Mediator of RNA polymerase II transcription subunit 15 (Med15), Mus musculus

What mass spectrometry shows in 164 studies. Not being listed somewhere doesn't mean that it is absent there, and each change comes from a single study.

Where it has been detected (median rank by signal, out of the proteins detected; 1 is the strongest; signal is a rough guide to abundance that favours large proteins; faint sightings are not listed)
- full-grown oocytes: rank 880 of 4200 (1 study)
- mini-oocytes: rank 1100 of 6000 (1 study)
- bone marrow inflammatory monocytes: rank 1900 of 6700 (1 study)
- spinal cord neural stem cells: rank 2200 of 5400 (1 study)
- hepatoma cells: rank 3000 of 8600 (1 study)
- embryo head: rank 2900 of 7400 (1 study)
- pancreatic cancer cells: rank 2900 of 7100 (1 study)
- macrophages: rank 2600 of 5500 (2 studies, 1800 to 3300)
- small cell lung cancer cells: rank 2700 of 5700 (1 study)
- blood progenitor cells: rank 3300 of 8300 (1 study)
- anterior presomitic mesoderm: rank 3400 of 7500 (1 study)
- T cells: rank 3300 of 7400 (1 study)
- CD8+ T cells: rank 3200 of 6700 (11 studies, middle half 2500 to 4100)
- activated B cells: rank 3400 of 7800 (2 studies, 3300 to 3500)
- peritoneal mast cells: rank 2700 of 4700 (1 study)
- immortalized bone marrow-derived macrophages: rank 3000 of 5700 (2 studies, 2400 to 3500)
- spermatogonia: rank 3400 of 7300 (1 study)
- RAW264.7 cells: rank 3100 of 6200 (1 study)
- lung tumor: rank 2700 of 4400 (1 study)
- late 1-cell embryo: rank 2900 of 5200 (2 studies, 2600 to 3200)
- B16-F10 cells: rank 3500 of 7400 (1 study)
- MIN6 cells: rank 3700 of 8300 (1 study)
- mIMCD-3 cells: rank 2900 of 5100 (2 studies, 2700 to 3100)
- J774A.1 cells: rank 3200 of 5900 (1 study)
- pluripotent stem cells: rank 3500 of 7000 (1 study)
- somites: rank 3600 of 7500 (1 study)
- GT1-7 cells: rank 2700 of 4200 (1 study)
- lung adenocarcinoma cells: rank 3100 of 5500 (1 study)
- MutuDC cells: rank 3400 of 6400 (1 study)
- posterior presomitic mesoderm: rank 3600 of 7400 (1 study)
- naive CD4+ T cells: rank 2900 of 4500 (1 study)
- embryonic stem cells: rank 3200 of 5700 (15 studies, middle half 2900 to 3900)
- spinal cord stem cell cultures: rank 3000 of 4900 (1 study)
- fibroblasts: rank 3000 of 4800 (1 study)
- Th2 cells: rank 3600 of 7200 (2 studies, 2900 to 4400)
- kidney medullary cells: rank 2800 of 4200 (1 study)
- embryonic fibroblasts: rank 3500 of 6500 (12 studies, middle half 2600 to 4500)
- BMA3.1A7 cells: rank 3300 of 5500 (1 study)
- heart: rank 3100 of 4900 (1 study)
- intestine: rank 3900 of 7800 (2 studies, 3100 to 4600)
- glomerulus: rank 3500 of 6300 (1 study)
- spleen: rank 3900 of 7800 (4 studies, 3600 to 5400)
- MII oocytes: rank 3200 of 5200 (2 studies, 3100 to 3300)
- retinal progenitor cells: rank 3000 of 4700 (1 study)
- microglia: rank 3600 of 6700 (4 studies, 3300 to 3700)
- pancreatic cancer organoids: rank 3200 of 5100 (1 study)
- cortical neurons: rank 3700 of 6700 (2 studies, 3200 to 4100)
- spermatocytes: rank 3800 of 7000 (1 study)
- B cells: rank 3800 of 7200 (2 studies, 3300 to 4400)
- liver: rank 3700 of 6500 (4 studies, 2800 to 6800)
- lymph node T cells: rank 3800 of 7000 (1 study)
- right ventricle: rank 3300 of 5100 (1 study)
- mast cells: rank 3700 of 6600 (1 study)
- neuroblastoma tumor: rank 4200 of 8200 (2 studies, 3500 to 4900)
- preCFU-E bone marrow progenitors: rank 3100 of 4400 (1 study)
- colon epithelial cells: rank 3900 of 6800 (3 studies, 2800 to 4300)
- muscle stem cells: rank 3900 of 6900 (1 study)
- cytotoxic T cells: rank 3800 of 6700 (4 studies, 3700 to 4000)
- ovary: rank 4200 of 7900 (1 study)
- Ba/F3 cells: rank 3600 of 5700 (1 study)
- colon: rank 4600 of 9400 (2 studies, 4400 to 4800)
- Th17 cells: rank 3700 of 6000 (1 study)
- NIH-3T3 cells: rank 3900 of 6800 (3 studies, 2800 to 4300)
- Hepa 1-6 cells: rank 4300 of 7800 (1 study)
- cerebral cortex: rank 4000 of 6300 (1 study)
- E0771 cells: rank 3900 of 6000 (1 study)
- podocytes: rank 4400 of 7400 (1 study)
- skin fibroblasts: rank 3800 of 5400 (1 study)
- peritoneal macrophages: rank 4200 of 6800 (1 study)
- AML cells: rank 3800 of 5600 (1 study)
- hematopoietic progenitor cells: rank 4200 of 6600 (1 study)
- BV-2 cells: rank 4400 of 7100 (2 studies, 3100 to 5600)
- bone marrow: rank 4500 of 7600 (2 studies, 4200 to 4800)
- astrocytes: rank 4100 of 6200 (1 study)
- pelvis: rank 4100 of 6100 (1 study)
- primary myoblasts: rank 4100 of 6000 (1 study)
- CD4+ T cells: rank 4500 of 7100 (7 studies, 2400 to 4900)
- round spermatids: rank 4500 of 7000 (1 study)
- γδT17 cells: rank 4200 of 6100 (1 study)
- thymus: rank 4800 of 7900 (2 studies, 4200 to 5400)
- cultured microglia: rank 4500 of 7000 (1 study)
- femur: rank 4300 of 6200 (1 study)
- bone marrow-derived macrophages: rank 4400 of 6300 (5 studies, 2500 to 4600)
- large intestine: rank 4700 of 7300 (1 study)
- primary neurons: rank 5300 of 9200 (1 study)
- hippocampus: rank 4600 of 6800 (1 study)
- glomeruli: rank 5500 of 9700 (1 study)
- cortex: rank 4600 of 6700 (1 study)
- IMG microglial cells: rank 5200 of 8100 (1 study)
- retina: rank 5000 of 7700 (1 study)
- C2C12 cells: rank 4900 of 7200 (1 study)
- ML-1 cells: rank 4900 of 7100 (1 study)
- brain: rank 5800 of 9400 (3 studies, 5800 to 5900)
- spinal cord macrophages: rank 5500 of 8400 (1 study)
- lung: rank 5900 of 9100 (2 studies, 5800 to 6100)
- testis: rank 6200 of 9600 (2 studies, 5200 to 7200)
- kidney: rank 6200 of 9400 (2 studies, 5500 to 6800)

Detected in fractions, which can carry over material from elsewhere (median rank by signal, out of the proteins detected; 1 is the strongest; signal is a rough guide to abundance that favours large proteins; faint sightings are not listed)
- RAW264.7 cells, phagosomes: rank 180 of 2800 (1 study)
- embryonic stem cells, nucleus: rank 1300 of 6700 (1 study)
- C2C12 cells, nucleus: rank 1300 of 5800 (1 study)

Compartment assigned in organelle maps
- nucleus, non-chromatin: E14TG2a cells

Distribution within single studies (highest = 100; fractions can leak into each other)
- late 1-cell embryo 100, MII oocytes 68, blastocyst 49, late 2-cell embryo 25, down to 8-cell embryo 14
- microglia 100, cultured microglia 49, BV-2 cells 26
- fractions of neural stem cells: nucleus 100, whole 37, cytosol 21

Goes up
- anti-CD40 + IL-4 (40 h) vs naive — B cells purified from lymph nodes of adult C57BL/6 mice — 1.9-fold (n=3)
- anti-IgM (40 h) vs naive — B cells purified from lymph nodes of adult C57BL/6 mice — 1.8-fold (n=3)
- anti-IgM + anti-CD40 (40 h) vs naive — B cells purified from lymph nodes of adult C57BL/6 mice — 2.3-fold (n=3)
- anti-IgM + anti-CD40 + IL-4 (40 h) vs naive — B cells purified from lymph nodes of adult C57BL/6 mice — 2-fold (n=3)
- anti-IgM + IL-4 (40 h) vs naive — B cells purified from lymph nodes of adult C57BL/6 mice — 1.9-fold (n=3)
- wild-type C. rodentium-attached cells (6 dpi) vs uninfected — EpCAM+ colonic epithelial cells sorted from distal colon of C57BL/6 mice — 2.6-fold (n=3)
- CRM12 C. rodentium-attached cells (6 dpi) vs uninfected — EpCAM+ colonic epithelial cells sorted from distal colon of C57BL/6 mice — 1.6-fold (n=3)
- C. rodentium-attached vs non-attached cells, wild-type infection at 6 dpi — EpCAM+ colonic epithelial cells sorted from distal colon of C57BL/6 mice — 1.8-fold (n=3)
- CYLD-deficient vs wild-type, day 3 of reprogramming — mouse embryonic fibroblasts and early iPSC colonies during reprogramming with Yamanaka factors — 2.1-fold (n=3)
- LPS (24 h) vs untreated, in MARCKS knockout cells — immortalized mouse macrophages with CRISPR MARCKS knockout — 1.8-fold (n=3)
- wild-type Citrobacter rodentium infection vs uninfected — intestinal epithelial cells isolated from the colon of mice — 1.4-fold (n=2)

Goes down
- Ybx1 shRNA knockdown vs non-targeting shRNA — mouse Ba/F3 pro-B cells expressing JAK2 V617F — 1.5-fold (n=4)
- quizartinib (24 h) vs untreated — mouse Ba/F3 cells expressing FLT3-ITD with the insertion in the juxtamembrane domain — 1.7-fold (n=4)
- day 3 vs day 0 of reprogramming, wild-type — mouse embryonic fibroblasts and early iPSC colonies during reprogramming with Yamanaka factors — 2.6-fold (n=3)
- cycloheximide (9 h) vs untreated (9 h) — cultured early preimplantation embryos of mice — 3.8-fold (n=2)
- serum/LIF steady state vs 2iL ground state — mouse E14Tg2a embryonic stem cells — 1.6-fold (n=3)
- 48 h vs 0 h — mouse embryonic stem cell-derived gastruloids — 1.7-fold (n=3)
- 4 weeks vs 1 week of age — kidney of C57BL/6J mice — 1.7-fold (n=10)
- late 2-cell embryo vs late 1-cell embryo — mouse oocytes and preimplantation embryos — 3.8-fold (n=3)
- IgE, IL-4 and IL-33 vs untreated — cultured primary mouse mast cells — 1.5-fold (n=4)
- 8F mini-oocytes (day 21) vs in vivo fully grown oocytes — oocyte-like cells (mini-oocytes) induced in culture from mouse embryonic stem cells vs fully grown oocytes collected from ovaries of mice — 1.5-fold (n=3)
- 24 h 2D culture of primary hepatocytes vs whole liver — primary hepatocytes isolated from liver of adult male C57BL/6NTac mice and 2D-cultured vs liver of adult male C57BL/6NTac mice — 1.5-fold (n=8)
- ERK inhibitor (24 h) vs DMSO — primary myoblasts isolated from mouse gastrocnemius muscle and expanded in culture — 2.5-fold (n=3)

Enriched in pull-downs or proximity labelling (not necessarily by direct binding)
- anti-EZH2 pull-down vs IgG control — immunoprecipitates from the cytoplasmic fraction of mouse B16 melanoma cells — quantified only in EZH2 IP (n=3)
- full-length ZFP57-TurboID pull-down vs TurboID alone — streptavidin pull-downs of biotinylated proteins from nuclei of mouse embryonic stem cells — 5.4-fold (n=4)
- biotin-labelled p300 proximity pull-down vs no-biotin control — streptavidin pull-downs from mouse embryonic stem cells expressing a p300 proximity-labelling fusion — quantified only in Plus biotin (n=6)
- mTurbo-RBM7 (10 min biotin) vs untagged cells (10 min biotin) — streptavidin pull-downs from mouse embryonic stem cells — quantified only in RBM7 10 min (n=3)
- biotin-labelled p300 proximity pull-down vs no-biotin control — streptavidin pull-downs from mouse gastruloids expressing a p300 proximity-labelling fusion — 4.3-fold (n=3)
- BIN1 isoform 1-TurboID vs cytosolic TurboID proximity labeling — streptavidin pull-downs of TurboID-biotinylated proteins from mouse N2a neuroblastoma cells stably expressing TurboID, labelled with 50 µM biotin for 30 min — 3.1-fold (n=3)
- MCM2-TurboID pull-down vs control — streptavidin pull-downs of biotinylated proteins from S-phase synchronized mouse NIH3T3 cells — quantified only in MCM2 (n=2)
- POLE3-TurboID pull-down vs control — streptavidin pull-downs of biotinylated proteins from S-phase synchronized mouse NIH3T3 cells — quantified only in POLE3 (n=2)

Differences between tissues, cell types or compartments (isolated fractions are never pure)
- nucleus vs whole cell input — mouse neural stem cells — 2.4-fold higher (n=4)
- nucleus vs cytosol — mouse neural stem cells — 4.3-fold higher (n=4)
- exosomes vs parental cell lysate — Mus musculus T-cell blasts — 3.3-fold higher (n=3)